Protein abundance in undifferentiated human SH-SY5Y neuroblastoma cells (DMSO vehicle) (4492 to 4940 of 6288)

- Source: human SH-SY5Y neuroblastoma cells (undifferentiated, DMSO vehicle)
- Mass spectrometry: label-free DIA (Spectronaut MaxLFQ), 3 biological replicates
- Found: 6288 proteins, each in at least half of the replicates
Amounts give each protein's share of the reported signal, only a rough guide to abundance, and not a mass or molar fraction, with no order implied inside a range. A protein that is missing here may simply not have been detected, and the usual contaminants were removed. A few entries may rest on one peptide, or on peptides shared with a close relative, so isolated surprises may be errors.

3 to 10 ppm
gene	accession
AASS	Q9UDR5
ABCC4	O15439
ABHD5	Q8WTS1
ACOT13	Q9NPJ3
ACTR1B	P42025
ACTR8	Q9H981
ADA	A0A8Q3SI46
AGA	P20933
AGPAT5	Q9NUQ2
AGRN	O00468
ALAD	P13716
ALG2	Q9H553
ALG9	Q9H6U8
ANGEL2	Q5VTE6
ANKRD40	Q6AI12
ANKRD50	Q9ULJ7
ANKRD52	Q8NB46
ARAF	P10398
ARHGAP31	Q2M1Z3
ARHGAP5	Q13017
ARHGEF10	O15013
ARL10	Q8N8L6
ARL6IP4	Q66PJ3
ARNT	P27540
ATAD2B	Q9ULI0
ATP5ME	P56385
B3GLCT	Q6Y288
BAD	Q92934
BCL2L12	Q9HB09
BCL9L	Q86UU0
BECN1	Q14457
BEND3	Q5T5X7
BLOC1S4	Q9NUP1
BLOC1S5	Q8TDH9
BRCA1	P38398
BRD9	Q9H8M2
BRI3BP	Q8WY22
BUD23	O43709
C1orf52	Q8N6N3
C9orf72	Q96LT7
CASC3	O15234
CASP2	P42575
CCDC117	Q8IWD4
CCDC59	Q9P031
CDAN1	Q8IWY9
CDH11	P55287
CDK12	Q9NYV4
CDKN2C	P42773
CDR2L	Q86X02
CELF3	Q5SZQ8
CENPU	Q71F23
CEP120	Q8N960
CGAS	Q8N884
CLCN7	P51798
CLMP	Q9H6B4
CLP1	Q92989
COG2	Q14746
COL6A3	P12111
COMMD3	Q9UBI1
COQ6	Q9Y2Z9
COX15	Q7KZN9
CPPED1	Q9BRF8
CPS1	P31327
CROT	Q9UKG9
CRTC1	Q6UUV9
CXorf38	Q8TB03
CXXC5	Q7LFL8
CYB5R2	Q6BCY4
DAGLB	Q8NCG7
DDX55	Q8NHQ9
DECR2	Q9NUI1
DENND10	Q8TCE6
DENND4C	Q5VZ89
DHCR7	Q9UBM7
DHRS7B	Q6IAN0
DIAPH3	Q9NSV4
DMAC1	Q96GE9
DMAP1	Q9NPF5
DUS3L	Q96G46
DXO	O77932
DYNC2I1	Q8WVS4
DYRK1B	Q9Y463
ECSIT	Q9BQ95
EDRF1	Q3B7T1
ELL	P55199
EMC4	Q5J8M3
EP300	Q09472
EPM2A	B3EWF7
ERCC5	P28715
EXTL3	O43909
FADS1	O60427
FAM111B	Q6SJ93
FAM167A	Q96KS9
FAM168A	Q92567
FAM171A1	Q5VUB5
FAM171A2	A8MVW0
FAM234A	Q9H0X4
FBXO7	Q9Y3I1
FIGNL1	Q6PIW4
FN3K	Q9H479
FOXC1	Q12948
FOXRED2	Q8IWF2
FSAF1	Q8NDD1
FTSJ1	Q9UET6
FUS	P35637
FUT11	Q495W5
GEMIN8	Q9NWZ8
GFAP	P14136
GGA3	Q9NZ52
GHDC	Q8N2G8
GINS2	Q9Y248
GLT8D1	Q68CQ7
GMEB1	Q9Y692
GOLM2	Q6P4E1
GOLPH3L	Q9H4A5
GOLT1B	Q9Y3E0
GPAA1	O43292
GRAMD1A	Q96CP6
GRK3	P35626
GSTA4	O15217
GXYLT1	Q4G148
HDAC3	O15379
HGSNAT	Q68CP4
HLCS	P50747
HMGCL	P35914
HMGN4	O00479
HSD17B8	Q92506
HSF1	Q00613
HTRA2	O43464
IFITM3	Q01628
IFT140	Q96RY7
IFT52	Q9Y366
IKBKB	O14920
IMP4	Q96G21
INCENP	Q9NQS7
INPP5K	Q9BT40
IRAK1	P51617
ITCH	Q96J02
ITFG2	Q969R8
ITPK1	Q13572
ITPRIP	Q8IWB1
JAM2	P57087
JMJD1C	Q15652
KANSL1	Q7Z3B3
KIF14	Q15058
KIF5A	Q12840
KLHL22	Q53GT1
LCMT2	O60294
LGALS8	O00214
LGR5	O75473
LIN9	Q5TKA1
LMO7	Q8WWI1
LONP2	Q86WA8
LRCH4	O75427
LRRC20	Q8TCA0
LSM14A	Q8ND56
MACO1	Q8N5G2
MAF1	Q9H063
MAP2K1	Q02750
MAP2K7	O14733
MAPK8IP3	Q9UPT6
MARCHF5	Q9NX47
MAU2	Q9Y6X3
MBTD1	Q05BQ5
MCC	P23508
MCU	Q8NE86
MECR	Q9BV79
MED13	Q9UHV7
MED15	Q96RN5
MED30	Q96HR3
MEMO1	Q9Y316
MFSD10	Q14728
MGST2	Q99735
MICU1	Q9BPX6
MIEF1	L0R8F8
MINDY3	Q9H8M7
MIS12	Q9H081
MMP2	P08253
MOCS2	O96007
MPHOSPH10	O00566
MPI	P34949
MRGBP	Q9NV56
MRPL16	Q9NX20
MRPL32	Q9BYC8
MRPL46	Q9H2W6
MT-ND5	P03915
MTHFR	P42898
MZT2B/MZT2A	Q6NZ67
NAA35	Q5VZE5
NAA40	Q86UY6
NBAS	A2RRP1
NECAP1	Q8NC96
NECTIN1	Q15223
NEDD4	P46934
NEMP1	O14524
NEO1	Q92859
NEXN	Q0ZGT2
NFATC2IP	Q8NCF5
NFIX	Q14938
NFKBIE	O00221
NFRKB	Q6P4R8
NHERF2	Q15599
NIPSNAP2	H7C333
NME6	O75414
NMT2	O60551
NR2F6	P10588
NT5C1A	Q9BXI3
NUSAP1	Q9BXS6
OTUD4	Q01804
PAG1	Q9NWQ8
PANK1	Q8TE04
PAXIP1	Q6ZW49
PAXX	Q9BUH6
PBX1	P40424
PBX2	P40425
PCBD2	Q9H0N5
PCDHB3	Q9Y5E6
PDCD2	Q16342
PDCD2L	Q9BRP1
PDE6D	O43924
PDZRN3	Q9UPQ7
PEG10	Q86TG7
PJA2	O43164
PLXNA1	Q9UIW2
PLXNA2	O75051
PMF1	Q6P1K2
PMS2	A0A2R8Y6S3
POLR2E	P19388
POLR2M	P0CAP2
POMGNT2	Q8NAT1
POMP	Q9Y244
PPP1R21	Q6ZMI0
PPT2	A0A0G2JH76
PRAME	P78395
PREB	Q9HCU5
PREPL	Q4J6C6
PRKAA2	P54646
PRKD3	O94806
PRMT3	O60678
PRPF39	Q86UA1
PSMB1	P20618
PSMC3IP	Q9P2W1
PTEN	P60484
PUS3	Q9BZE2
PXN	P49023
RAD54L2	Q9Y4B4
RAI1	Q7Z5J4
RAPH1	Q70E73
REC8	O95072
RMI2	Q96E14
RNF113A	O15541
RNF170	Q96K19
RPL29	P47914
RPP38	P78345
RPS6KA1	Q15418
RPS6KB2	Q9UBS0
RRAGB/RRAGA	Q5VZM2
RTN4IP1	Q8WWV3
RXRB	P28702
SCFD2	Q8WU76
SCYL3	Q8IZE3
SEMA3C	Q99985
SEMA4C	Q9C0C4
SENP1	Q9P0U3
SEPTIN3	Q9UH03
SIRT6	Q8N6T7
SLC13A4	Q9UKG4
SLC25A40	Q8TBP6
SLC37A4	O43826
SLC38A1	Q9H2H9
SLC39A1	Q9NY26
SLC39A7	Q92504
SLC4A2	P04920
SMAD9	O15198
SMG8	Q8ND04
SNX15	Q9NRS6
SNX24	Q9Y343
SOS1	Q07889
SPG21	Q9NZD8
SPINDOC	Q9BUA3
SPRYD7	Q5W111
SREBF2	Q12772
SRR	Q9GZT4
SSH3	Q8TE77
STAM	Q92783
STAT2	P52630
STK32C	Q86UX6
STX16	O14662
STX6	O43752
STXBP4	Q6ZWJ1
SUN2	Q9UH99
SUPT7L	O94864
SYNRG	Q9UMZ2
TADA3	O75528
TAF1	P21675
TAF12	Q16514
TAF5L	O75529
TANC2	Q9HCD6
TARBP2	Q15633
TBP	P20226
TCF25	Q9BQ70
TDRD3	Q9H7E2
TEAD1	P28347
TENM3	Q9P273
TFDP1	Q14186
THADA	Q6YHU6
THEM4	Q5T1C6
TIMM17B	O60830
TK1	P04183
TLE5	Q08117
TLX2	O43763
TMEM184C	Q9NVA4
TMEM50A	O95807
TMLHE	Q9NVH6
TNS3	Q68CZ2
TOM1L2	Q6ZVM7
TOX	O94900
TPBG	Q13641
TRAF6	Q9Y4K3
TRAFD1	O14545
TRAPPC10	P48553
TRAPPC14	Q8WVR3
TRIM32	Q13049
TRIM36	Q9NQ86
TRIOBP	Q9H2D6
TRUB2	O95900
TSEN15	A0A2R8Y5L0
TSEN54	Q7Z6J9
TSR2	Q969E8
TTC21B	Q7Z4L5
TTC4	O95801
TUBGCP4	Q9UGJ1
TUBGCP6	Q96RT7
TWNK	Q96RR1
TXNIP	Q9H3M7
UAP1L1	Q3KQV9
UBR2	Q8IWV8
UMAD1	C9J7I0
UPF2	Q9HAU5
UQCR10	Q9UDW1
USP1	O94782
UXT	Q9UBK9
VAT1L	Q9HCJ6
VNN1	O95497
VPS37B	Q9H9H4
WDR19	Q8NEZ3
WDR20	Q8TBZ3
WDR35	Q9P2L0
WDR41	Q9HAD4
WDR47	O94967
WDR6	Q9NNW5
WDR89	Q96FK6
YIPF4	Q9BSR8
YIPF6	Q96EC8
ZC3H7B	Q9UGR2
ZCRB1	Q8TBF4
ZEB1	P37275
ZFPM1	Q8IX07
ZFTRAF1	P0DTL6
ZFYVE19	Q96K21
ZGPAT	Q8N5A5
ZNF281	Q9Y2X9
ZNF595	Q8IYB9
ZNF827	Q17R98

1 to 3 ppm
gene	accession
ACE	P12821
ALKBH2	Q6NS38
ANKRD28	O15084
BCAR1	P56945
BCL2L1	Q07817
BLM	P54132
BSDC1	Q9NW68
CCDC92	Q53HC0
CD44	P16070
CDC26	Q8NHZ8
CDK19	Q9BWU1
CENPK	Q9BS16
COX6A1	P12074
CPNE2	Q96FN4
DCBLD2	Q96PD2
DHX40	Q8IX18
DLG5	Q8TDM6
DNAJB12	Q9NXW2
EIF2AK3	Q9NZJ5
FAM241B	Q96D05
FKBP11	Q9NYL4
FKBP14	Q9NWM8
FXYD6	Q9H0Q3
GIGYF1	O75420
GK/GK3	P32189
GNPAT	O15228
GSTCD	Q8NEC7
HAUS2	Q9NVX0
HEBP1	Q9NRV9
HEBP2	Q9Y5Z4
HS6ST2	Q96MM7
HSD17B7	P56937
IFT46	A0A5F9ZH13
IFT56	A0AVF1
INTS10	Q9NVR2
KIAA0930	Q6ICG6
KNSTRN	Q9Y448
LGMN	Q99538
MANBAL	Q9NQG1
MAPDA	Q6DHV7
MPC2	O95563
MTFR1L	Q9H019
MYD88	Q99836
MYL1/MYL3	P05976
MYO15B	Q96JP2
NEK7	Q8TDX7
NISCH	Q9Y2I1
NMNAT1	Q9HAN9
NT5E	P21589
OGN	P20774
OSBPL10	Q9BXB5
PDE3B	Q13370
PET100	P0DJ07
PGLYRP2	Q96PD5
PIK3R1	P27986
PIK3R2	O00459
PINX1	Q96BK5
PRMT6	Q96LA8
PYCR3	Q53H96
RAB11A	P62491
RAB4B	P61018
RBPJ	Q06330
REXO4	Q9GZR2
RIPOR1	Q6ZS17
RNF5	Q99942
ROBO1	Q9Y6N7
SH2B1	Q9NRF2
SKA3	Q8IX90
SMAP1	Q8IYB5
SNX8	Q9Y5X2
SS18L1	O75177
STEAP3	Q658P3
SUMF1	Q8NBK3
TEX2	Q8IWB9
TGS1	Q96RS0
TMEM87A	Q8NBN3
TMEM87B	Q96K49
TNRC6C	Q9HCJ0
TOP3B	O95985
TOX4	O94842
TRMT61B	Q9BVS5
TYW1	Q9NV66
WDR54	Q9H977
ZBTB8OS	Q8IWT0
ZDHHC5	Q9C0B5